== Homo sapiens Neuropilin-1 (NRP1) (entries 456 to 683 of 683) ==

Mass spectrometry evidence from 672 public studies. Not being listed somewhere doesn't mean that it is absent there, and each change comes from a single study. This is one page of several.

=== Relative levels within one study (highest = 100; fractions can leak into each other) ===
• SK-OV-3 cells 100, ES-2 cells 81, CaOV3 cells 50, JHOC-5 cells 32, down to IGROV1 cells 29
• fractions of MDA-MB-231 cells: large extracellular vesicles 100, small extracellular vesicles 96, blebbisomes 35, motile vesicles 30

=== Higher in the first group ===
• human 1BR3-hTERT immortalized fibroblasts | 6 Gy irradiation (48 h) vs untreated, in PBRM1 knockout cells | 1.4x (n=2)
• BRAF-inhibitor-resistant human A375R melanoma cells selected with PLX4032 vs human A375 melanoma cells | BRAF-inhibitor-resistant A375R vs parental A375, both DMSO-treated | 1.7x (n=4)
• human acute myeloid leukaemia cells | TGS1 knockdown vs control shRNA | 10x (n=3)
• human bone marrow-derived mesenchymal stromal cells expanded in culture | adipogenic differentiation (14 days) vs undifferentiated | 2.4x (n=5)
• human Calu-3 lung adenocarcinoma cells | ancestral SARS-CoV-2 (7 days) vs UV-inactivated ancestral virus | 1.3x (n=3)
• human Calu-3 lung adenocarcinoma cells | ancestral SARS-CoV-2 (7 days) vs not infected | 1.4x (n=3)
• human Calu-3 lung adenocarcinoma cells | alpha variant SARS-CoV-2 (7 days) vs not infected | 1.4x (n=3)
• engineered cardiac microtissues from human embryonic stem cell-derived cardiomyocytes and fibroblasts | hESC-macrophage engraftment vs no macrophages, day 3 | 2x (n=7)
• engineered cardiac microtissues from human embryonic stem cell-derived cardiomyocytes and fibroblasts | hESC-macrophage engraftment vs no macrophages, day 14 | 1.6x (n=9)
• brain microvessels isolated from post-mortem human cortex | development group (neonates and infants) vs children and adults | 2.4x (n=10)
• human cerebral organoids derived from stem cells | day 43 vs day 0 of differentiation | 2x (n=4)
• human cerebral organoids derived from stem cells | day 70 vs day 0 of differentiation | 2.2x (n=4)
• colon mucosa from surgical resections of humans | inflamed Crohn's disease vs non-IBD control | 1.8x (n=8)
• primary human coronary artery endothelial cells cultured for 7 days | 1% O2 vs 20% O2 for 7 days | 2.4x (n=5)
• cultured human cells (FamC set) | Torin plus ATR inhibitor vs Torin alone | 1.4x (n=4)
• conditioned medium of human DiFi colorectal cancer cells | 3D bioreactor vs 2D plate culture, exomeres | quantified only in Exomere 3D (n=3)
• conditioned medium of human DiFi colorectal cancer cells | 3D bioreactor vs 2D plate culture, supermeres | quantified only in Supermere 3D (n=3)
• embryoid bodies differentiated from human HS980 embryonic stem cells vs human HS980 embryonic stem cells | embryoid body differentiation vs undifferentiated stem cells | 2.3x (n=3)
• human foreskin fibroblasts (HFF) | 10 uM niclosamide vs DMSO | 2.1x (n=3, technical repeats)
• conditioned medium of patient-derived human glioblastoma cell lines MGG4, MGG6 and MGG8 | differentiated glioma cells vs glioma stem-like cells | 15x (n=3)
• human HAP1 cells | NUP58 hypomorphic mutant clones vs empty vector control, both early passage | 1.4x (n=3)
• human Hap1 cells | chloroquine vs untreated | 3.8x (n=2)
• human Hap1 cells | chloroquine vs untreated, both DDI2 knockout | 2.6x (n=2)
• human HEK-293 cells | ferric ammonium citrate vs vehicle | 1.6x (n=3)
• human HEK293T cells | chronic heat stress 39 °C for 1 day vs 37 °C, wild type | 1.5x (n=3)
• human HEK293T cells | chronic heat stress 39 °C for 4 days vs 37 °C, wild type | 1.6x (n=3)
• human HEK293T cells | chronic heat stress 39 °C for 4 days vs 37 °C, Hsp90α knockout | 1.6x (n=3)
• human HEK293T cells | chronic heat stress 39 °C for 4 days vs 37 °C, Hsp90β knockout | 1.6x (n=3)
• human HEK293T cells | cPDS vs untreated | 1.7x (n=5)
• human HEK293T cells | ATP5PD knockout vs wild type | 4.4x (n=3)
• human HepG2 cells | PRMT6 knockout vs none, both in JMJD5 knockout cells | 2x (n=3)
• human HMC3 microglial cells | Torin2 (24 h) vs DMSO | 3x (n=3)
• human HT-1080 fibrosarcoma cells | miR-940 overexpression vs control pre-miR transfection | 1.7x (n=4)
• human Huh7 hepatoma cells | 10 mM FAC vs untreated | 1.6x (n=4)
• human IMR-32 neuroblastoma cells stably transduced with shRNA lentivirus | PHLDA1 silencing vs control shRNA | 4.3x (n=5)
• induced hepatocytes differentiated from human iPSCs in culture vs human induced pluripotent stem cells | induced hepatocytes vs iPSCs, both control | quantified only in iHep control (n=5)
• human hiPSC-derived Ngn2-induced neurons vs human hiPSCs | Ngn2-induced neurons (18 days) vs hiPSCs | 9.5x (n=2)
• H9 human embryonic stem cells differentiating into induced neurons by NGN2 induction | day 4 vs day 0 of neuronal differentiation | 2.5x (n=2)
• H9 human embryonic stem cells differentiating into induced neurons by NGN2 induction | day 6 vs day 0 of neuronal differentiation | 9.3x (n=2)
• H9 human embryonic stem cells differentiating into induced neurons by NGN2 induction | day 8 vs day 0 of neuronal differentiation | 12x (n=2)
• H9 human embryonic stem cells differentiating into induced neurons by NGN2 induction | day 10 vs day 0 of neuronal differentiation | 37x (n=2); this study has 2 more such comparisons
• human iPSC-derived NGN2-induced glial-free excitatory neurons (igNeurons) differentiated from iPSCs | day 15 vs day 9 of differentiation | 1.9x (n=3)
• human iPSC-derived cells carrying doxycycline-inducible NGN2, cultured feeder-free | day 7 of neuronal induction vs undifferentiated iPSCs | quantified only in Day 7 neurons (n=3)
• human iPSC-derived cells carrying doxycycline-inducible NGN2, cultured feeder-free | day 14 of neuronal induction vs undifferentiated iPSCs | quantified only in Day 14 neurons (n=3)
• infrarenal abdominal aorta tissue from human adults | aneurysm tissue without thrombus vs control aorta | 3x (n=5)
• human iPSC-derived microglia-like cells | 1000 nM PTN vs untreated | 1.8x (n=4)
• human KOLF2.1J iPSCs differentiated into neurons in culture | day 7 of neuronal differentiation vs undifferentiated iPSCs | 2.5x (n=5)
• human KOLF2.1J iPSCs differentiated into neurons in culture | day 10 of neuronal differentiation vs undifferentiated iPSCs | 5.3x (n=5)
• human KOLF2.1J iPSCs differentiated into neurons in culture | day 14 of neuronal differentiation vs undifferentiated iPSCs | 7.1x (n=5)
• human KOLF2.1J iPSCs differentiated into neurons in culture | day 21 of neuronal differentiation vs undifferentiated iPSCs | 7.2x (n=5)
• human KOLF2.1J iPSCs differentiated into neurons in culture | day 28 of neuronal differentiation vs undifferentiated iPSCs | 6.6x (n=5)
• human NGN3-inducible iPSC-derived neurons (NGN3m line) differentiated in culture | day 5 vs day 3 of doxycycline-induced NGN3 differentiation | quantified only in Day 5 (n=3)
• human JMSU1 bladder cancer cells | erdafitinib-resistant vs parental | 3.2x (n=3)
• human K029A melanoma cells | pitavastatin (24 h) vs DMSO, in BRAF-inhibitor resistant cells | 1.6x (n=3)
• human K029A melanoma cells | chronic BRAF-inhibitor resistant vs parental, both DMSO-treated | 14x (n=3)
• human K562 chronic myeloid leukemia cells and their imatinib-resistant derivative ImR | imatinib-resistant ImR vs parental K562, both drug-free | 2.6x (n=4)
• RIPA-soluble protein fraction of human liver tissue | severe alcohol-related hepatitis vs healthy liver | 2.2x (n=11)
• membrane proteins from human lung adenocarcinoma cell lines | CL1-5 cell line vs CL1-0 cell line | quantified only in CL1-5 (n=3)
• human LX2 hepatic stellate cells | A-83-01 vs no inhibitor, both with TGFb | 1.8x (n=3)
• human MCF10A cells | TGF-β1 (10 days) vs untreated | 2.8x (n=2)
• human MCF-7 breast cancer cells | FGF2 (24 h) vs control | quantified only in FGF2 24 h (n=3)
• human MCF7 breast cancer cells | long-term estrogen-deprived (LTED) vs parental, both serum-starved and unstimulated | 1.9x (n=3)
• human MCF7 breast cancer cells | tamoxifen-resistant (TAMR) vs parental, both serum-starved and unstimulated | 5.2x (n=3)
• human MCF7 breast cancer cells | long-term estrogen-deprived (LTED) cells in their own estrogen-free medium vs parental cells in normal medium | 2.2x (n=3)
• human MCF7 breast cancer cells | tamoxifen-resistant (TAMR) cells with 4-hydroxytamoxifen vs parental cells in normal medium | 4.1x (n=3)
• human MCF7 breast cancer cells | long-term estrogen deprivation vs parental regular medium | 2.1x (n=3)
• human MDA-MB-231 breast cancer cells | palbociclib (7 days) vs DMSO, in serum-containing medium | 1.7x (n=2)
• human MDA-MB-231 breast cancer cells vs human MCF-10A breast epithelial cells | MDA-MB-231 triple-negative breast cancer cells vs non-tumorigenic MCF-10A cells | 4.9x (n=9)
• human MDA-MB-231 triple-negative breast cancer cells | radioresistant vs parental (radiosensitive) | 2.1x (n=3)
• human monocyte-derived M1 macrophages (M-CSF differentiated, then LPS and IFN-γ for 2 days) | extracellular ORF8 (48 h) vs mock | 1.7x (n=3)
• monocyte-derived myeloid cells from healthy human blood donors | CAF-induced MDSC vs immature dendritic cells | 2.8x (n=3)
• human PANC-1 pancreatic cancer cells | PRLX-93936 (500 nM, 10 h) vs DMSO | 1.7x (n=3)
• human PaTu-8902 pancreatic cancer cells | 500 nM brequinar (7 days) vs DMSO | 2x (n=3)
• human PaTu-8902 pancreatic cancer cells | 5 uM brequinar (7 days) vs DMSO | 2.3x (n=3)
• human PC3 prostate cancer cells vs human RWPE-1 benign prostate epithelial cells | PC3 prostate cancer cells vs benign RWPE-1 cells, both in MEM | 14x (n=3)
• human PC3 cells | compound T (48 h) vs DMSO | 1.8x (n=3)
• human RD-ES Ewing sarcoma cells with doxycycline-inducible EWSR1-FLI1 shRNA | doxycycline-induced EWSR1-FLI1 knockdown vs untreated | 2.6x (n=3)
• human ReNcell neural stem cells differentiated into neurons | day 18 vs day 0 of neuronal induction, 3D culture | 1.4x (n=2)
• in vitro differentiated human SGBS adipocytes | 10 µM TBBPA vs DMSO (8 days) | 3.8x (n=4)
• in vitro differentiated human SGBS adipocytes | 10 µM TCBPA vs DMSO (8 days) | 2.2x (n=4)
• human SH-SY5Y neuroblastoma cells | heterozygous USP7 knockout vs wild type, undifferentiated | 1.9x (n=3)
• human SH-SY5Y neuroblastoma cells | retinoic acid in 10% FBS for 6 days vs undifferentiated | 2.2x (n=3)
• human SK-HEP-1 hepatocellular carcinoma cells | 3D culture vs 2D culture | 5.5x (n=4)
• full-thickness skin biopsies from leg wounds of healthy older adults | 2 days after wounding vs 1 day after wounding | 1.8x (n=14)
• human SK-MEL-2 melanoma cells | CDS2 knockout vs control sgRNA | quantified only in SK-MEL-2 sgCDS2 (n=4)
• PMA-differentiated human THP-1 macrophages vs human THP-1 cells | PMA-differentiated M0 macrophages vs undifferentiated THP-1 monocytes | quantified only in M0 (n=3)
• small extracellular vesicles from human triple-negative breast cancer cells | chloroquine vs untreated | 1.6x (n=3)
• human U1 promonocytic cells latently infected with HIV-1 | prostratin vs untreated | 2.4x (n=3)
• human U251 glioblastoma cells under continuous temozolomide treatment | temozolomide for 6 days vs untreated | 2.6x (n=5)
• human U251 glioblastoma cells under continuous temozolomide treatment | temozolomide for 10 days vs untreated | 2.2x (n=5)
• human U937 promonocytic cells | prostratin vs untreated | 1.3x (n=3)
• human U937 promonocytic cells | DON plus prostratin vs untreated | 2x (n=3)
• primary human umbilical vein endothelial cells (HUVEC) | 1 mM glyoxal (48 h) vs untreated | 1.6x (n=4)
• human UM-Chor1 chordoma cells expressing Cas9 | TBXT-inhibiting DARPin D4 vs control DARPin E3_5, both with non-targeting sgRNA | 1.6x (n=3)
• human UM-Chor1 chordoma cells expressing Cas9 | TBXT-inhibiting DARPin D4 vs control DARPin E3_5, both with IGFBP3 knockout | 1.9x (n=3)
• human WaGa Merkel cell carcinoma cells | TA shRNA knockdown vs no knockdown, both with doxycycline for 9 days | 2.1x (n=3)

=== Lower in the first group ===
• human A549 cells | NS1 G184R vs NS1 G184 virus (dsRNA-binding mutant, F103/M106 background) | 1.9x (n=6)
• human A549-ACE2 cells | tubercidin vs DMSO, SARS-CoV infected | 1.6x (n=4)
• human A549-ACE2 cells | tubercidin vs DMSO, SARS-CoV-2 infected | 1.8x (n=4)
• adrenal gland tissue from children | adrenocortical tumour vs normal adrenal tissue | 1.9x (n=32)
• extracellular vesicles isolated from human amniotic fluid | term vs second trimester gestation | 1.8x (n=6)
• human ASC/TERT1 adipose-derived mesenchymal stem cells carrying an empty vector | osteogenic induction for 14 days vs growth medium (day 0), mock control cells | 1.8x (n=3)
• human ASC/TERT1 adipose-derived mesenchymal stem cells carrying a control shRNA vector | osteogenic induction for 14 days vs growth medium (day 0), control shRNA cells | 3.4x (n=3)
• surgically resected breast tissue from patients with triple-negative breast cancer | triple-negative breast tumor vs matched adjacent non-tumor tissue | 2x (n=9)
• cell surface-enriched proteins from primary human CD14+ monocytes cultured overnight | IFNα2a vs untreated | 3x (n=5)
• conditioned basal media from primary human coronary artery smooth muscle cells | wild-type anastellin (30 µM, 24 h) vs untreated | quantified only in control (n=3)
• conditioned basal media from primary human coronary artery smooth muscle cells | L37AY40A mutant anastellin (30 µM, 24 h) vs untreated | 2.4x (n=3)
• adipocytes differentiated in culture from stromal vascular fraction cells of human subcutaneous adipose tissue | rosiglitazone vs solvent control | 1.6x (n=7)
• human HEK293 cells | COX6B1 knockout vs wild type | 1.6x (n=3)
• human HEK293 cells | SDHA knockout vs control | 2.7x (n=3)
• human HEK293 wild-type cells | hypoxia (1% O2, 1 week) vs normoxia (21% O2) | 3.4x (n=3)
• human HEK293T cells | MLN4924 (2 µM, 24 h) vs DMSO | 1.6x (n=3)
• culture medium of differentiated human HepaRG cells | 10 µM tebufenpyrad vs DMSO solvent control, 24 h | 3.6x (n=3)
• human embryonic stem cell-derived skeletal muscle myotubes (GENEA016 line) differentiated in culture | follistatin vs untreated | 1.5x (n=3)
• human HFF-1 foreskin fibroblasts | HCMV infection (48 h) vs mock, in wild-type cells | 2.1x (n=4)
• human HFF-1 foreskin fibroblasts | HCMV infection (72 h) vs mock, in wild-type cells | 2.2x (n=4)
• human HFF-1 foreskin fibroblasts | HCMV infection (72 h) vs mock, in ZAP knockout cells | 1.7x (n=4)
• human HFFF-TERT fibroblasts | vaccinia virus 8 h vs 18 h mock | 1.4x (n=3)
• human HFFF-TERT fibroblasts | vaccinia virus 12 h vs 18 h mock | 1.5x (n=3)
• human HFFF-TERT fibroblasts | vaccinia virus 18 h vs 18 h mock | 1.5x (n=3)
• human HFFF-TERT fibroblasts, cell-surface glycoprotein enrichment | vaccinia virus infection (18 h) vs mock | 1.4x (n=2)
• human HT-1080 cells | NCGC-6782 (1 µM, 24 h) vs DMSO | 1.7x (n=4)
• human hTERT RPE-1 retinal pigment epithelial cells | ionizing radiation-induced senescence vs proliferating cells | 1.6x (n=4)
• human hTERT-RPE-1 cells synchronised with palbociclib | 15 h (M/early G1) vs 0 h after release from palbociclib arrest | 1.8x (n=2)
• human Huh7 hepatoma cells | MERS-CoV infection (24 h) vs mock | 1.4x (n=3)
• secretome (conditioned medium) of human Huh-7 cells | 5 uM alpha-amanitin (24 h) vs DMSO control | 1.8x (n=2)
• proliferative early-passage human IMR90 lung fibroblasts | Inflachromene (5 days) vs untreated | 1.5x (n=3)
• human IMR90 lung fibroblasts | replicative senescence vs proliferative, both treated with 8 uM Bortezomib for 4 h | 1.7x (n=4)
• human IMR90 lung fibroblasts | 8 uM Bortezomib (4 h) vs untreated, senescent cells | 2.2x (n=4)
• H9 human embryonic stem cells differentiating into induced neurons by NGN2 induction | day 2 vs day 0 of neuronal differentiation | 1.9x (n=2)
• human induced pluripotent stem cells 201B7 vs human dermal fibroblasts HDF1388 in culture | iPSC 201B7 vs parental dermal fibroblasts | quantified only in Fibroblasts (n=3)
• macrophages differentiated from human induced pluripotent stem cells | IFNγ plus LPS (48 h) vs untreated | 2.5x (n=3)
• macrophages differentiated from human induced pluripotent stem cells | IFNγ plus LPS vs IL-4 (48 h) | 2.9x (n=3)
• human K029A melanoma cells | pitavastatin plus GGPP vs pitavastatin alone, in BRAF-inhibitor resistant cells | 1.6x (n=3)
• immortalized human KM155C25 skeletal muscle satellite cells | differentiation day 1 (24 h) vs proliferating myoblasts (day -1) | 1.4x (n=3)
• immortalized human KM155C25 skeletal muscle satellite cells | differentiation day 2 (48 h) vs proliferating myoblasts (day -1) | 1.9x (n=3)
• immortalized human KM155C25 skeletal muscle satellite cells | differentiation day 3 (72 h) vs proliferating myoblasts (day -1) | 2.1x (n=3)
• immortalized human KM155C25 skeletal muscle satellite cells | differentiation day 4 (96 h) vs proliferating myoblasts (day -1) | 2.2x (n=3)
• fresh-frozen tumour tissue from patients with liver or bile duct cancers | hepatocellular carcinoma vs intrahepatic cholangiocarcinoma on normal liver | 1.9x (n=6)
• lung tissue of non-small cell lung cancer patients | lung tumor vs normal tumor-adjacent tissue | 1.6x (n=25)
• early-stage non-small cell lung cancer tumours | squamous cell carcinoma vs adenocarcinoma | 1.3x (n=32)
• early-stage non-small cell lung cancer tumours | large cell neuroendocrine carcinoma vs adenocarcinoma | 1.4x (n=10)
• human MDA-MB-231 breast cancer cells | CD44 siRNA knockdown vs control | 1.7x (n=3)
• serum-free culture medium of human MDA-MB-231 breast cancer cells | palbociclib (7 days) vs DMSO | 1.7x (n=3)
• human MDA-MB-231 breast cancer cells | CASP3 shRNA vs scrambled shRNA, 3 days after transduction | 1.3x (n=2)
• human MDA-MB-231 breast cancer cells | Melbourne Medium vs conventional DMEM, both in 2D culture | 2.5x (n=4)
• human MDA-MB-231 breast cancer cells | actinomycin D (18 h) vs untreated | 2x (n=5)
• human MDA-MB-435 cells | CPYPP (10 µM, 24 h) vs untreated | 1.9x (n=2)
• surface proteins of human monocyte-derived macrophages differentiated in culture from CD14+ blood monocytes | interferon gamma (M1 polarisation) vs M-CSF-only control | 3.1x (n=2)
• primary human myotubes differentiated in culture from skeletal muscle myoblasts in serum-free medium | IGF1 supplementation vs none, day 5 of differentiation | 1.9x (n=4)
• primary human myotubes differentiated in culture from skeletal muscle myoblasts in serum-free medium | day 10 vs day 1 of differentiation, without IGF1 | 1.9x (n=4)
• primary human myotubes differentiated in culture from skeletal muscle myoblasts in serum-free medium | day 10 vs day 1 of differentiation, with IGF1 | 1.9x (n=4)
• human NCI-H2030 lung cancer cells | CDS2 knockout vs control sgRNA | 1.5x (n=4)
• conditioned medium of human pancreatic stellate cells | crenolanib vs PDGFB | 1.7x (n=3)
• primary human hepatocytes in culture | interleukin-6 plus diclofenac vs interleukin-6 alone (6 h) | 1.9x (n=3)
• human ReNcell neural stem cells differentiated into neurons | day 3 vs day 0 of neuronal induction, 3D culture | 1.3x (n=2)
• human RPE1 cells arrested in G1 with palbociclib | palbociclib 6 days vs 2 days | 1.3x (n=3)
• human RPE1 cells arrested in G1 with palbociclib | palbociclib alone (enlarged) vs palbociclib plus Torin1 for 6 days | 2x (n=3)
• in vitro differentiated human SGBS adipocytes | 10 µM TBBPS vs DMSO (8 days) | 1.5x (n=4)
• human SH-SY5Y neuroblastoma cells | differentiated vs undifferentiated, wild type | quantified only in Undiff WT (n=3)
• human SH-SY5Y neuroblastoma cells | retinoic acid in 3% FBS for 6 days vs undifferentiated | 2.4x (n=3)
• human SK-N-BE2 neuroblastoma cells expressing Cas9 | MPP8 knockout vs non-targeting control | 1.6x (n=3)
• postoperative abdominal drain fluid from patients after pancreatic surgery | postoperative leakage vs no leakage, day 3 after surgery | 2.2x (n=14)
• PMA-differentiated human THP-1 macrophages | heat-inactivated MVA (12 h) vs mock-infected (12 h) | 1.3x (n=2)
• human U251 glioblastoma cells | 10 µM L41 (72 h) vs untreated | 1.5x (n=3)
• human WI-38 fibroblast cells | aging vs control | 1.9x

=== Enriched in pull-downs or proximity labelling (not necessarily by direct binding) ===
• anti-HA pull-downs from human A549 cells expressing HA-tagged viral proteins | HA-SARS-CoV-2 ORF3 pull-down vs control pull-down | 5x (n=4)
• anti-p62 immunoprecipitates from human A549 cells vs IgG control immunoprecipitates from human A549 cells | p62 pull-down vs IgG control, untreated cells | 4.6x (n=4)
• streptavidin pull-downs of biotinylated proteins from CD9-knockout human A549 lung epithelial cells | CD9-TurboID vs cytosolic TurboID, 60 min biotin | quantified only in CD9 uninfected 60 min (n=3)
• streptavidin pull-downs of biotinylated proteins from CD9-knockout human A549 lung epithelial cells | CD9-TurboID vs cytosolic TurboID, 240 min biotin | quantified only in CD9 uninfected 240 min (n=3)
• StcE E447D mucin pull-downs from human Capan-2 pancreatic cancer cell lysate vs human Capan-2 pancreatic cancer cell lysate | StcE E447D pull-down vs unenriched lysate | 21x (n=3)
• avidin pull-downs from cultured human epithelial cells surface-labelled on ice | furan-biotin BF with NBS oxidation vs DMSO only | quantified only in BF + NBS (n=3)
• avidin pull-downs from cultured human epithelial cells surface-labelled on ice | furan-biotin BF6 with NBS oxidation vs DMSO only | quantified only in BF6 + NBS (n=3)
• anti-V5 nanobody pull-downs from Toxoplasma gondii ME49-infected human foreskin fibroblasts | V5-MOSPD2 pull-down vs untagged control pull-down | quantified only in V5-MOSPD2 bait (n=2)
• culture medium of human 293T cells | biotinylated glycoproteins vs non-biotinylated background, parental cells | 20x (n=4)
• culture medium of human 293T cells | biotinylated glycoproteins vs non-biotinylated background, TECPR2 mutant cells | 11x (n=4)
• cell surface of human 293T cells | biotinylated glycoproteins vs non-biotinylated background, parental cells | 710x (n=4)
• cell surface of human 293T cells | biotinylated glycoproteins vs non-biotinylated background, TECPR2 mutant cells | 450x (n=4)
• anti-myc pull-downs from human HEK293T cells | EMC1-myc (Bpa variants) pull-down vs empty vector control | 2.8x (n=4)
• streptavidin pull-downs of newly synthesized extracellular matrix proteins from human NCI-H358 lung carcinoma cells grown in decellularized rat lung scaffolds | Ac4GalNAz-labelled pull-down vs vehicle (DMSO) pull-down | quantified only in scaffold Ac4GalNAz (n=3)
• streptavidin pull-downs of newly synthesized extracellular matrix proteins from human NCI-H358 lung carcinoma cell tumoroids | Ac4GalNAz-labelled pull-down vs vehicle (DMSO) pull-down | quantified only in tumoroid Ac4GalNAz (n=4)
• streptavidin pull-downs of glycan-crosslinked ligand-receptor complexes from human pancreatic stellate cells (PSC line) | PLAU pull-down vs BSA control | 210x (n=3)
• anti-gH immunoprecipitates from human TIME microvascular endothelial cells | anti-gH IP of cells with wild-type gO virions vs uninfected cells | quantified only in WT virions (n=3)
• streptavidin pull-downs from human U87MG glioma cells | endocytosed biotinylated capture vs control capture, normoxia | 5.6x (n=3)
• streptavidin pull-downs from human U87MG glioma cells | endocytosed biotinylated capture vs control capture, hypoxia | 4.6x (n=3)
• streptavidin pull-downs from human umbilical vein endothelial cells expressing HaloTag-NRP1 | HaloTag-NRP1 surface pull-down vs unlabeled control | 83x (n=4)
• streptavidin pull-downs from human umbilical vein endothelial cells expressing HaloTag-NRP1 | HaloTag-NRP1 endosomal pull-down (37 °C, 3 min) vs unlabeled control | 110x (n=4)

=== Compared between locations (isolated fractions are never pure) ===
• Homo sapiens culture medium | amniotic mesenchymal stem cell medium vs amniotic epithelial cell medium | quantified only in hAMSC medium (n=3)
• Homo sapiens cardiac progenitor cells extracellular vesicles | P1 subpopulation vs unfractionated bulk sEVs | 2.1x higher (n=4)
• small extracellular vesicles from human cardiac progenitor cell cultures, SEC-separated | P1 vs P2 subpopulation | 1.5x higher (n=4)
• cortical brain tissue of healthy adult humans | isolated cerebral vessels vs bulk cortical tissue | 4.3x higher (n=4)
• conditioned medium of human DiFi colorectal cancer cells | exomeres vs extracellular vesicle pellet, 3D culture | 12x higher (n=3)
• conditioned medium of human DiFi colorectal cancer cells | supermeres vs extracellular vesicle pellet, 3D culture | 14x higher (n=3)
• Homo sapiens | fibroblasts vs embryonic stem cells | 2.1x higher (n=3)
• Homo sapiens | fibroblasts vs iPSCs | 18x higher (n=3)
• Homo sapiens | foreskin fibroblasts vs H9 embryonic stem cells | 4.8x higher (n=3)
• Homo sapiens | foreskin fibroblasts vs HS980 embryonic stem cells | 5.4x higher (n=3)
• Homo sapiens plasma membrane | HBMEC/ciB vs hCMEC/D3 plasma membrane | 2.5x lower (n=3)
• Homo sapiens hCMEC/D3 cells | plasma membrane vs crude membrane in hCMEC/D3 cells | 1.7x higher (n=3)
• Homo sapiens | immortalized HCMEC/D3 cells vs primary HBMVEC | 1.7x lower (n=3)
• Homo sapiens | hepatic stellate cells vs hepatocytes | quantified only in Stellate cells (n=3)
• Homo sapiens | HepG2 cells vs PH5CH hepatocytes | 4.4x lower (n=3)
• Homo sapiens | HLE cells vs PH5CH hepatocytes | 4x lower (n=3)
• extracellular vesicles from human MDA-MB-231 breast cancer cells | MoVes vs small EVs | 3x lower (n=3)
• Homo sapiens | stroma vs tumor epithelium | 4.7x higher (n=15)
• human SW480 colorectal cancer cells | small extracellular vesicles vs cell lysate | quantified only in SW480 sEV (n=3)
• Homo sapiens trophectoderm stem cells | extruded nanovesicles vs whole cell lysate | 1.9x higher (n=5)
• Homo sapiens trophectoderm stem cells | extracellular vesicles vs whole cell lysate | 31x higher (n=6)

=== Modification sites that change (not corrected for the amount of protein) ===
• K913 ubiquitylation (GlyGly on lysine) (O14786): left atrial appendage tissue of patients undergoing cardiac valve surgery | atrial fibrillation vs sinus rhythm | 1.8x higher (n=3)
• S894 phosphorylation (O14786): human OVCAR5 ovarian cancer cells | cisplatin for 24 h vs untreated, V5 control cells | quantified only in V5 untreated (n=4)
• S894 phosphorylation (O14786): human RPE-1 retinal pigment epithelial cells | DYRK1A(WT)-SFB overexpression vs parental | 1.4x higher (n=4)
• S894 phosphorylation (O14786): human RPE-1 retinal pigment epithelial cells | kinase-dead DYRK1A(K188R)-SFB vs wild-type DYRK1A-SFB overexpression | 1.6x lower (n=4)
• S894 phosphorylation (O14786): human SW837 colorectal cancer cells | MRTX1257 (24 h) vs DMSO | 2x lower (n=4)
• S894 phosphorylation (O14786): human SW837 colorectal cancer cells | MRTX1257 (72 h) vs DMSO | 2.8x lower (n=4)
• S918 phosphorylation (O14786): human RPE-1 retinal pigment epithelial cells | DYRK1A(WT)-SFB overexpression vs parental | 1.6x lower (n=4)
• S918 phosphorylation (O14786): human RPE-1 retinal pigment epithelial cells | kinase-dead DYRK1A(K188R)-SFB vs wild-type DYRK1A-SFB overexpression | 1.5x higher (n=4)
• S921 phosphorylation (O14786): human retinal pigment epithelial cells | USP7 inhibitor (4 h) vs untreated | 1.4x higher (n=2)
• S921 phosphorylation (O14786): human retinal pigment epithelial cells | okadaic acid vs untreated | 1.6x higher (n=3)
• S921 phosphorylation (O14786): human RPE-1 retinal pigment epithelial cells | DYRK1A(WT)-SFB overexpression vs parental | 2.1x higher (n=4)
• S921 phosphorylation (O14786): human RPE-1 retinal pigment epithelial cells | kinase-dead DYRK1A(K188R)-SFB vs wild-type DYRK1A-SFB overexpression | 2.1x lower (n=4)
• T919 phosphorylation (O14786): human retinal pigment epithelial cells | USP7 inhibitor (4 h) vs untreated | 1.7x higher (n=2)
• T919 phosphorylation (O14786): human retinal pigment epithelial cells | okadaic acid vs untreated | 1.7x higher (n=3)
• T919 phosphorylation (O14786): human RPE-1 retinal pigment epithelial cells | DYRK1A(WT)-SFB overexpression vs parental | 1.7x lower (n=4)
• T919 phosphorylation (O14786): human RPE-1 retinal pigment epithelial cells | kinase-dead DYRK1A(K188R)-SFB vs wild-type DYRK1A-SFB overexpression | 1.5x higher (n=4)
• Y920 phosphorylation (O14786): human K562 chronic myeloid leukemia cells and their imatinib-resistant derivative ImR | imatinib-resistant ImR vs parental K562, both drug-free | 4.4x higher (n=4)
• Y920 phosphorylation (O14786): human RPE-1 retinal pigment epithelial cells | kinase-dead DYRK1A(K188R)-SFB vs wild-type DYRK1A-SFB overexpression | 1.3x lower (n=4)